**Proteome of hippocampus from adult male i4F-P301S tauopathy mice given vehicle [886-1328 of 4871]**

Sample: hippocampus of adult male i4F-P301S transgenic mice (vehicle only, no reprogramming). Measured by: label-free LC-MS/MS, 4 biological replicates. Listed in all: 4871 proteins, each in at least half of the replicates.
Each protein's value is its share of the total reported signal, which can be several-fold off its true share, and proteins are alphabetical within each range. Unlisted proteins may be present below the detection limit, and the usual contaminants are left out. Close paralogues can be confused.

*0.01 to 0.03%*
4-aminobutyrate aminotransferase, mitochondrial (Abat)
Acetyl-CoA carboxylase 1 (Acaca)
Isobutyryl-CoA dehydrogenase, mitochondrial (Acad8)
Aggrecan core protein (Acan)
Long-chain-fatty-acid--CoA ligase 1 (Acsl1)
Alpha-actinin-2 (Actn2)
ADP-ribosylhydrolase ARH1 (Adprh)
Afadin (Afdn)
Mitochondrial inner membrane m-AAA protease component AFG3L2 (Afg3l2)
Putative adenosylhomocysteinase 3 (Ahcyl2)
Apoptosis-inducing factor 1, mitochondrial (Aifm1)
Adenylate kinase 2, mitochondrial (Ak2)
A-kinase anchor protein 12 (Akap12)
Ankyrin-3 (Ank3)
Acidic leucine-rich nuclear phosphoprotein 32 family member A (Anp32a)
Annexin A4 (Anxa4)
AP-1 complex subunit gamma-1 (Ap1g1)
AP-1 complex subunit mu-1 (Ap1m1)
AP-3 complex subunit delta-1 (Ap3d1)
AP-3 complex subunit mu-2 (Ap3m2)
Acylamino-acid-releasing enzyme (Apeh)
Amyloid beta precursor like protein 1 (Aplp1)
ADP-ribosylation factor 5 (Arf5)
ADP-ribosylation factor-like protein 3 (Arl3)
PRA1 family protein 3 (Arl6ip5)
Acid ceramidase (Asah1)
Argininosuccinate lyase (Asl)
Outer mitochondrial transmembrane helix translocase (Atad1)
Ubiquitin-like-conjugating enzyme ATG3 (Atg3)
Atlastin-1 (Atl1)
ATP synthase F(0) complex subunit k, mitochondrial (Atp5mk)
V-type proton ATPase subunit S1 (Atp6ap1)
V-type proton ATPase subunit G 1 (Atp6v1g1)
Large proline-rich protein BAG6 (Bag6)
Dehydrogenase/reductase SDR family member 6 (Bdh2)
Bleomycin hydrolase (Blmh)
Biliverdin reductase A (Blvra)
Flavin reductase (NADPH) (Blvrb)
Mitotic checkpoint protein BUB3 (Bub3)
Complement component 1 Q subcomponent-binding protein, mitochondrial (C1qbp)
Phospholipid transfer protein C2CD2L (C2cd2l)
Complement C3 (C3)
Calcium-binding protein 39 (Cab39)
Calcyclin-binding protein (Cacybp)
Calpain small subunit 1 (Capns1)
Caprin-1 (Caprin1)
Catalase (Cat)
Cell cycle and apoptosis regulator protein 2 (Ccar2)
OX-2 membrane glycoprotein (Cd200)
Serine/threonine-protein kinase MRCK beta (Cdc42bpb)
Cadherin-2 (Cdh2)
Protein CDV3 (Cdv3)
Centrosomal protein of 170 kDa protein B (Cep170b)
Charged multivesicular body protein 4b (Chmp4b)
Cysteine and histidine-rich domain-containing protein 1 (Chordc1)
Chloride intracellular channel protein 1 (Clic1)
ATP-dependent Clp protease proteolytic subunit, mitochondrial (Clpp)
Citramalyl-CoA lyase, mitochondrial (Clybl)
2',3'-cyclic-nucleotide 3'-phosphodiesterase (Cnp)
Contactin-2 (Cntn2)
Coatomer subunit beta (Copb1)
Coatomer subunit beta' (Copb2)
COP9 signalosome complex subunit 3 (Cops3)
COP9 signalosome complex subunit 5 (Cops5)
COP9 signalosome complex subunit 6 (Cops6)
COP9 signalosome complex subunit 7a (Cops7a)
COP9 signalosome complex subunit 8 (Cops8)
Coronin-7 (Coro7)
Cytochrome c oxidase subunit 7C, mitochondrial (Cox7c)
Copine-1 (Cpne1)
Lambda-crystallin homolog (Cryl1)
Quinone oxidoreductase (Cryz)
Cystatin-B (Cstb)
Cullin-3 (Cul3)
Cullin-5 (Cul5)
Cytochrome c, somatic (Cycs)
CYFIP-related Rac1 interactor A (Cyria)
Lipoamide acyltransferase component of branched-chain alpha-keto acid dehydrogenase complex, mitochondrial (Dbt)
Serine/threonine-protein kinase DCLK1 (Dclk1)
L-xylulose reductase (Dcxr)
Probable ATP-dependent RNA helicase DDX6 (Ddx6)
Diacylglycerol kinase gamma (Dgkg)
ATP-dependent RNA helicase DHX15 (Dhx15)
GTP-binding protein Di-Ras2 (Diras2)
Disks large-associated protein 3 (Dlgap3)
DnaJ homolog subfamily A member 1 (Dnaja1)
DnaJ homolog subfamily C member 11 (Dnajc11)
Dipeptidyl peptidase 3 (Dpp3)
Dual specificity protein phosphatase 3 (Dusp3)
Cytoplasmic dynein 1 light intermediate chain 2 (Dync1li2)
Dynein light chain 1, cytoplasmic (Dynll1)
116 kDa U5 small nuclear ribonucleoprotein component (Eftud2)
Eukaryotic translation initiation factor 3 subunit C (Eif3c)
Eukaryotic translation initiation factor 3 subunit E (Eif3e)
Eukaryotic translation initiation factor 3 subunit L (Eif3l)
Eukaryotic initiation factor 4A-III (Eif4a3)
Eukaryotic translation initiation factor 5 (Eif5)
Eukaryotic translation initiation factor 5A-1 (Eif5a)
Elongin-C (Eloc)
Endonuclease domain-containing 1 protein (Endod1)
Epoxide hydrolase 1 (Ephx1)
EPM2A-interacting protein 1 (Epm2aip1)
Bifunctional glutamate/proline--tRNA ligase (Eprs1)
Enhancer of rudimentary homolog (Erh)
Erlin-2 (Erlin2)
Endoplasmic reticulum resident protein 29 (Erp29)
Persulfide dioxygenase ETHE1, mitochondrial (Ethe1)
Exocyst complex component 4 (Exoc4)
Exocyst complex component 5 (Exoc5)
Oxaloacetate tautomerase Fahd2a, mitochondrial (Fahd2a)
Protein FAM136A (Fam136a)
Phenylalanine--tRNA ligase alpha subunit (Farsa)
F-box/LRR-repeat protein 16 (Fbxl16)
Ferrochelatase, mitochondrial (Fech)
Fibrinogen alpha chain (Fga)
Peptidyl-prolyl cis-trans isomerase FKBP2 (Fkbp2)
Peptidyl-prolyl cis-trans isomerase FKBP3 (Fkbp3)
Filamin-C (Flnc)
Ketosamine-3-kinase (Fn3krp)
Gamma-aminobutyric acid type B receptor subunit 2 (Gabbr2)
Cyclin-G-associated kinase (Gak)
Glutamate--cysteine ligase catalytic subunit (Gclc)
Ganglioside-induced differentiation-associated protein 1-like 1 (Gdap1l1)
Glycerol kinase (Gk)
Glutaredoxin-3 (Glrx3)
Guanine nucleotide-binding protein subunit alpha-11 (Gna11)
Glutathione peroxidase 1 (Gpx1)
Glutamate receptor 3 (Gria3)
Glutamate receptor ionotropic, NMDA 2B (Grin2b)
Progranulin (Grn)
Guanylate cyclase soluble subunit beta-1 (Gucy1b1)
Histone H1.4 (H1-4)
Hepatoma-derived growth factor-related protein 3 (Hdgfl3)
Haloacid dehalogenase-like hydrolase domain-containing protein 2 (Hdhd2)
Hepatic and glial cell adhesion molecule (Hepacam)
3-hydroxyisobutyryl-CoA hydrolase, mitochondrial (Hibch)
Adenosine 5'-monophosphoramidase HINT2 (Hint2)
Heterogeneous nuclear ribonucleoprotein A/B (Hnrnpab)
Heterogeneous nuclear ribonucleoprotein H2 (Hnrnph2)
Protein Hook homolog 3 (Hook3)
Hypoxanthine-guanine phosphoribosyltransferase (Hprt1)
Heat shock protein HSP 90-alpha (Hsp90aa1)
Serine protease HTRA2, mitochondrial (Htra2)
Hypoxia up-regulated protein 1 (Hyou1)
Isoleucine--tRNA ligase, cytoplasmic (Iars1)
Protein IMPACT (Impact)
Inositol polyphosphate 1-phosphatase (Inpp1)
Inositol-3-phosphate synthase 1 (Isyna1)
Integrin beta-2 (Itgb2)
Inosine triphosphate pyrophosphatase (Itpa)
Kinesin light chain 1 (Klc1)
Kinesin light chain 2 (Klc2)
Serine beta-lactamase-like protein LACTB, mitochondrial (Lactb)
Leucine--tRNA ligase, cytoplasmic (Lars1)
Galectin-related protein (Lgalsl)
Leucine-rich repeat LGI family member 3 (Lgi3)
Protein lin-7 homolog A (Lin7a)
Leucine-rich repeat and immunoglobulin-like domain-containing nogo receptor-interacting protein 1 (Lingo1)
Lethal(2) giant larvae protein homolog 1 (Llgl1)
Alpha-2-macroglobulin receptor-associated protein (Lrpap1)
Leucine-rich repeat-containing protein 47 (Lrrc47)
Core histone macro-H2A.1 (Macroh2a1)
MAP6 domain-containing protein 1 (Map6d1)
Microtubule-associated protein RP/EB family member 2 (Mapre2)
Myristoylated alanine-rich C-kinase substrate (Marcks)
Methionine--tRNA ligase, cytoplasmic (Mars1)
S-adenosylmethionine synthase isoform type-2 (Mat2a)
Methionine adenosyltransferase 2 subunit beta (Mat2b)
Mannose-6-phosphate isomerase (Mpi)
ATP synthase F(0) complex subunit 8 (Mtatp8)
Metaxin-1 (Mtx1)
Metaxin-2 (Mtx2)
Myosin-14 (Myh14)
Unconventional myosin-VI (Myo6)
Nucleosome assembly protein 1-like 4 (Nap1l4)
Neutral cholesterol ester hydrolase 1 (Nceh1)
NADH dehydrogenase [ubiquinone] 1 alpha subcomplex subunit 11 (Ndufa11)
NADH dehydrogenase [ubiquinone] 1 beta subcomplex subunit 11, mitochondrial (Ndufb11)
NADH dehydrogenase [ubiquinone] 1 beta subcomplex subunit 2, mitochondrial (Ndufb2)
NADH dehydrogenase [ubiquinone] 1 beta subcomplex subunit 3 (Ndufb3)
NADH dehydrogenase [ubiquinone] 1 beta subcomplex subunit 6 (Ndufb6)
NADH dehydrogenase [ubiquinone] flavoprotein 3, mitochondrial (Ndufv3)
E3 ubiquitin-protein ligase NEDD4 (Nedd4)
Neuronal growth regulator 1 (Negr1)
Neuroligin-3 (Nlgn3)
Neurolysin, mitochondrial (Nln)
Neuronal pentraxin receptor (Nptxr)
Neurogranin (Nrgn)
5'(3')-deoxyribonucleotidase, cytosolic type (Nt5c)
Nucleobindin-1 (Nucb1)
Numb-like protein (Numbl)
Protein O-GlcNAcase (Oga)
Protein disulfide-isomerase (P4hb)
Platelet-activating factor acetylhydrolase IB subunit beta (Pafah1b1)
Prenylcysteine oxidase 1 (Pcyox1)
28 kDa heat- and acid-stable phosphoprotein (Pdap1)
[Pyruvate dehydrogenase (acetyl-transferring)] kinase isozyme 3, mitochondrial (Pdk3)
Pyruvate dehydrogenase phosphatase regulatory subunit, mitochondrial (Pdpr)
Phosphoribosylformylglycinamidine synthase (Pfas)
Prefoldin subunit 1 (Pfdn1)
Prefoldin subunit 2 (Pfdn2)
14 kDa phosphohistidine phosphatase (Phpt1)
Phosphatidylinositol 5-phosphate 4-kinase type-2 alpha (Pip4k2a)
Phosphatidylinositol 5-phosphate 4-kinase type-2 beta (Pip4k2b)
Membrane-associated phosphatidylinositol transfer protein 2 (Pitpnm2)
Pyruvate kinase PKM (Pkm)
Phospholipase A-2-activating protein (Plaa)
1-phosphatidylinositol 4,5-bisphosphate phosphodiesterase gamma-1 (Plcg1)
Inactive phospholipase C-like protein 1 (Plcl1)
5'-3' exonuclease PLD3 (Pld3)
Pyridoxal phosphate homeostasis protein (Plpbp)
Phospholipid phosphatase 3 (Plpp3)
Phospholipid phosphatase-related protein type 4 (Plppr4)
Plexin-A4 (Plxna4)
Plexin-B1 (Plxnb1)
Liprin-alpha-2 (Ppfia2)
Protein phosphatase 1A (Ppm1a)
Serine/threonine-protein phosphatase 2A 56 kDa regulatory subunit epsilon isoform (Ppp2r5e)
Palmitoyl-protein thioesterase 1 (Ppt1)
cAMP-dependent protein kinase type I-alpha regulatory subunit (Prkar1a)
Ribose-phosphate pyrophosphokinase 1 (Prps1)
Phosphoribosyl pyrophosphate synthase-associated protein 2 (Prpsap2)
Proteasome subunit beta type-7 (Psmb7)
26S proteasome non-ATPase regulatory subunit 12 (Psmd12)
26S proteasome non-ATPase regulatory subunit 6 (Psmd6)
26S proteasome non-ATPase regulatory subunit 8 (Psmd8)
26S proteasome non-ATPase regulatory subunit 9 (Psmd9)
Phosphoserine phosphatase (Psph)
Receptor-type tyrosine-protein phosphatase alpha (Ptpra)
Glycogen phosphorylase, liver form (Pygl)
Uncharacterized protein C1orf198 homolog (Q8C3W1)
Ras-related protein Rab-21 (Rab21)
Ras-related protein Rab-35 (Rab35)
Rab3 GTPase-activating protein catalytic subunit (Rab3gap1)
Rab3 GTPase-activating protein non-catalytic subunit (Rab3gap2)
Ras-related protein Rab-5A (Rab5a)
Ras-related protein Rab-5C (Rab5c)
Ras-related protein Rab-6B (Rab6b)
Rab-like protein 6 (Rabl6)
Ras-related protein Ral-A (Rala)
Ras-related protein Rap-2b (Rap2b)
Reticulocalbin-2 (Rcn2)
GTP-binding protein Rheb (Rheb)
Transforming protein RhoA (Rhoa)
Rho-related GTP-binding protein RhoG (Rhog)
Large ribosomal subunit protein uL1 (Rpl10a)
Large ribosomal subunit protein uL13 (Rpl13a)
Large ribosomal subunit protein eL15 (Rpl15)
Large ribosomal subunit protein eL22 (Rpl22)
Large ribosomal subunit protein uL23 (Rpl23a)
Large ribosomal subunit protein eL27 (Rpl27)
Large ribosomal subunit protein uL15 (Rpl27a)
Large ribosomal subunit protein uL3 (Rpl3)
Large ribosomal subunit protein eL31 (Rpl31)
Large ribosomal subunit protein eL36 (Rpl36)
Dolichyl-diphosphooligosaccharide--protein glycosyltransferase subunit 2 (Rpn2)
Small ribosomal subunit protein uS17 (Rps11)
Small ribosomal subunit protein uS8 (Rps15a)
Small ribosomal subunit protein uS9 (Rps16)
Small ribosomal subunit protein eS26 (Rps26)
Ribosomal protein S6 kinase alpha-2 (Rps6ka2)
Small ribosomal subunit protein eS7 (Rps7)
Small ribosomal subunit protein uS4 (Rps9)
RNA transcription, translation and transport factor protein (RTRAF)
RuvB-like 1 (Ruvbl1)
Phosphatidylinositol-3-phosphatase SAC1 (Sacm1l)
Sterol carrier protein 2 (Scp2)
Vesicle-trafficking protein SEC22b (Sec22b)
Protein transport protein Sec23A (Sec23a)
Septin-9 (Septin9)
Leukocyte elastase inhibitor A (Serpinb1a)
Histone-lysine N-methyltransferase SETD7 (Setd7)
Splicing factor 3B subunit 2 (Sf3b2)
Small glutamine-rich tetratricopeptide repeat-containing protein alpha (Sgta)
Adapter Sh3bgrl (Sh3bgrl)
SH3 domain-binding glutamic acid-rich-like protein 2 (Sh3bgrl2)
Endophilin-A2 (Sh3gl1)
Solute carrier family 12 member 2 (Slc12a2)
Sodium-dependent neutral amino acid transporter SLC6A17 (Slc6a17)
Sodium/calcium exchanger 1 (Slc8a1)
STE20-like serine/threonine-protein kinase (Slk)
Stromal membrane-associated protein 1 (Smap1)
U5 small nuclear ribonucleoprotein 200 kDa helicase (Snrnp200)
Small nuclear ribonucleoprotein Sm D3 (Snrpd3)
Sorting nexin-1 (Snx1)
Sorting nexin-6 (Snx6)
Sorbitol dehydrogenase (Sord)
Steroid receptor RNA activator 1 (Sra1)
SLIT-ROBO Rho GTPase-activating protein 2 (Srgap2)
Serine racemase (Srr)
Serine/arginine repetitive matrix protein 2 (Srrm2)
Signal transducer and activator of transcription 1 (Stat1)
Serine-threonine kinase receptor-associated protein (Strap)
Striatin-3 (Strn3)
E3 ubiquitin-protein ligase CHIP (Stub1)
Syntaxin-7 (Stx7)
Syntaxin-binding protein 1 (Stxbp1)
Succinate--CoA ligase [GDP-forming] subunit beta, mitochondrial (Suclg2)
Nesprin-1 (Syne1)
Synaptotagmin-5 (Syt5)
Threonine--tRNA ligase 1, cytoplasmic (Tars1)
TBC1 domain family member 24 (Tbc1d24)
Tubulin-folding cofactor B (Tbcb)
Transcription elongation factor A protein-like 3 (Tceal3)
Teneurin-2 (Tenm2)
Protein-glutamine gamma-glutamyltransferase 2 (Tgm2)
Acyl-coenzyme A thioesterase THEM4 (Them4)
Mitochondrial import inner membrane translocase subunit Tim10 (Timm10)
Mitochondrial import inner membrane translocase subunit TIM44 (Timm44)
Tight junction protein 2 (Tjp2)
Transmembrane protein 65 (Tmem65)
Transportin-3 (Tnpo3)
Mitochondrial import receptor subunit TOM22 homolog (Tomm22)
Tumor protein D54 (Tpd52l2)
Tropomyosin alpha-4 chain (Tpm4)
Tripeptidyl-peptidase 1 (Tpp1)
Nucleoprotein TPR (Tpr)
Tumor protein p63-regulated gene 1-like protein (Tprg1l)
Trafficking protein particle complex subunit 3 (Trappc3)
Tripartite motif-containing protein 3 (Trim3)
Tumor susceptibility gene 101 protein (Tsg101)
Thiosulfate sulfurtransferase (Tst)
Tetratricopeptide repeat protein 7B (Ttc7b)
Tubulin alpha-8 chain (Tuba8)
Thioredoxin reductase 1, cytoplasmic (Txnrd1)
NEDD8-conjugating enzyme Ubc12 (Ube2m)
Synaptic vesicle membrane protein VAT-1 homolog-like (Vat1l)
Vacuolar protein sorting-associated protein 26A (Vps26a)
Vacuolar protein sorting-associated protein VTA1 homolog (Vta1)
Actin nucleation-promoting factor WASL (Wasl)
WD repeat-containing protein 13 (Wdr13)
Synaptobrevin homolog YKT6 (Ykt6)
14-3-3 protein beta/alpha (Ywhab)

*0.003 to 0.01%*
Short/branched chain specific acyl-CoA dehydrogenase, mitochondrial (Acadsb)
Proteasomal ubiquitin receptor ADRM1 (Adrm1)
Acylglycerol kinase, mitochondrial (Agk)
Agrin (Agrn)
Aldehyde dehydrogenase X, mitochondrial (Aldh1b1)
Annexin A11 (Anxa11)
Apolipoprotein A-IV (Apoa4)
DCC-interacting protein 13-beta (Appl2)
ADP-ribosylation factor 6 (Arf6)
Rho GTPase-activating protein 35 (Arhgap35)
Rho guanine nucleotide exchange factor 2 (Arhgef2)
Astrotactin-1 (Astn1)
Caytaxin (Atcay)
Beta-2-microglobulin (B2m)
BAG family molecular chaperone regulator 5 (Bag5)
eIF5-mimic protein 2 (Bzw1)
Voltage-dependent calcium channel subunit alpha-2/delta-3 (Cacna2d3)
Calpain-1 catalytic subunit (Capn1)
Cell division control protein 42 homolog (Cdc42)
CDP-diacylglycerol--inositol 3-phosphatidyltransferase (Cdipt)
Carboxymethylenebutenolidase homolog (Cmbl)
Protein canopy homolog 2 (Cnpy2)
Ubiquinone biosynthesis protein COQ9, mitochondrial (Coq9)
Crk-like protein (Crkl)
Cathepsin Z (Ctsz)
m7GpppX diphosphatase (Dcps)
Putative hydrolase DDAH2 (Ddah2)
Dehydrogenase/reductase SDR family member 4 (Dhrs4)
DnaJ homolog subfamily C member 5 (Dnajc5)
Inactive dipeptidyl peptidase 10 (Dpp10)
Ethylmalonyl-CoA decarboxylase (Echdc1)
Eukaryotic translation initiation factor 2 subunit 2 (Eif2s2)
Eukaryotic translation initiation factor 3 subunit F (Eif3f)
Eukaryotic translation initiation factor 4E (Eif4e)
Mammalian ependymin-related protein 1 (Epdr1)
Endoplasmic reticulum resident protein 44 (Erp44)
RNA-binding protein EWS (Ewsr1)
Exocyst complex component 1 (Exoc1)
Golgi apparatus protein 1 (Glg1)
Glutaminase kidney isoform, mitochondrial (Gls)
Mannose-1-phosphate guanylyltransferase catalytic subunit beta (Gmppb)
Glycogen synthase kinase-3 alpha (Gsk3a)
Eukaryotic peptide chain release factor GTP-binding subunit ERF3A (Gspt1)
Glutathione synthetase (Gss)
Very-long-chain (3R)-3-hydroxyacyl-CoA dehydratase 3 (Hacd3)
Hepatoma-derived growth factor (Hdgf)
Heterogeneous nuclear ribonucleoprotein A0 (Hnrnpa0)
Heterogeneous nuclear ribonucleoprotein D-like (Hnrnpdl)
Heat shock factor-binding protein 1 (Hsbp1)
(3R)-3-hydroxyacyl-CoA dehydrogenase (Hsd17b8)
Immunoglobulin heavy constant mu (Ighm)
Interleukin enhancer-binding factor 2 (Ilf2)
Importin-7 (Ipo7)
Integrin alpha-V (Itgav)
Inositol 1,4,5-trisphosphate-gated calcium channel ITPR1 (Itpr1)
Katanin p80 WD40 repeat-containing subunit B1 (Katnb1)
Laminin subunit alpha-5 (Lama5)
Dual specificity mitogen-activated protein kinase kinase 2 (Map2k2)
Enoyl-[acyl-carrier-protein] reductase, mitochondrial (Mecr)
Methylmalonyl-CoA mutase, mitochondrial (Mmut)
N-acetyl-D-glucosamine kinase (Nagk)
Neurochondrin (Ncdn)
Acyl carrier protein, mitochondrial (Ndufab1)
NADH dehydrogenase [ubiquinone] 1 beta subcomplex subunit 5, mitochondrial (Ndufb5)
Nidogen-2 (Nid2)
Deaminated glutathione amidase (Nit1)
Glycylpeptide N-tetradecanoyltransferase 1 (Nmt1)
Bis(5'-nucleosyl)-tetraphosphatase [asymmetrical] (Nudt2)
Phosphatidylinositol 5-phosphate 4-kinase type-2 gamma (Pip4k2c)
Inactive phospholipase C-like protein 2 (Plcl2)
Plexin-A1 (Plxna1)
Serine/threonine-protein phosphatase 2A catalytic subunit alpha isoform (Ppp2ca)
Serine/threonine-protein phosphatase 6 catalytic subunit (Ppp6c)
Protein arginine N-methyltransferase 5 (Prmt5)
Proteasome activator complex subunit 2 (Psme2)
Prostaglandin reductase-3 (Ptgr3)
Ras-related protein Rab-11B (Rab11b)
Ras-related protein Rab-3B (Rab3b)
Arginine--tRNA ligase, cytoplasmic (Rars1)
Ras GTPase-activating protein 3 (Rasa3)
Retinol-binding protein 1 (Rbp1)
Protein RCC2 (Rcc2)
RIMS-binding protein 2 (Rimbp2)
Large ribosomal subunit protein uL22 (Rpl17)
Large ribosomal subunit protein uL24 (Rpl26)
Small ribosomal subunit protein eS10 (Rps10)
Ribosome-binding protein 1 (Rrbp1)
Scaffold attachment factor B1 (Safb)
Sodium channel protein type 2 subunit alpha (Scn2a)
Serine protease inhibitor A3K (Serpina3k)
Protein SET (Set)
Splicing factor 3A subunit 1 (Sf3a1)
Splicing factor 3B subunit 1 (Sf3b1)
Stromal membrane-associated protein 2 (Smap2)
Alpha-1-syntrophin (Snta1)
Sorting nexin-5 (Snx5)
SPARC-like protein 1 (Sparcl1)
Synaptoporin (Synpr)
Threonine--tRNA ligase 2, cytoplasmic (Tars3)
Tubulin-specific chaperone A (Tbca)
Tubulin--tyrosine ligase-like protein 12 (Ttll12)
Tubulin alpha chain-like 3 (Tubal3)
SUMO-activating enzyme subunit 2 (Uba2)
UDP-glucose:glycoprotein glucosyltransferase 1 (Uggt1)
Protein unc-13 homolog A (Unc13a)
Vascular cell adhesion protein 1 (Vcam1)
Neurosecretory protein VGF (Vgf)
Vacuolar protein sorting-associated protein 45 (Vps45)
Actin-binding protein WASF3 (Wasf3)
Exportin-1 (Xpo1)